Title: Bos taurus SMARCD2 SWI/SNF-related matrix-associated actin-dependent regulator of chromatin subfamily D member 2 [E1BJD1]

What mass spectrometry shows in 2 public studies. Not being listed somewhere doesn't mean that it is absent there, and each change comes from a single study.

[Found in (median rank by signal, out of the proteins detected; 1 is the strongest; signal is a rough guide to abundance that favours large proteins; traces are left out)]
MDBK cells (Bos taurus with Caprine alphaherpesvirus 1) [no. 2000 of 3100 (1 study)]
MDBK cells [no. 2000 of 3100 (1 study)]
anterior pituitary [no. 2400 of 3800 (1 study)]